# pan6, Pantoate--beta-alanine ligase in Schizosaccharomyces pombe

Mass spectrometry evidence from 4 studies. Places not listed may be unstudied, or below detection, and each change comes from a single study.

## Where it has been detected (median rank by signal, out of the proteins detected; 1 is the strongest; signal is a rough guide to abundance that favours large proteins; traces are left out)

cultured cells	#1100 of 2400 (3 studies, 850 to 1400)

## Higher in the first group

fission yeast p41-nmt1:slp1 cells grown in EMM; thiamine (4 h, slp1 repression) vs 0 h: 1.5-fold (n=4)
fission yeast p41-nmt1:slp1 cells grown in EMM; thiamine (5 h, slp1 repression) vs 0 h: 1.6-fold (n=4)
fission yeast p41-nmt1:slp1 cells grown in EMM; thiamine (6 h, slp1 repression) vs 0 h: 1.7-fold (n=4)
culture medium of Schizosaccharomyces pombe cells grown in defined synthetic medium for 12 h; phosphate starvation for 12 h vs phosphate-replete medium: 5.6-fold (n=3)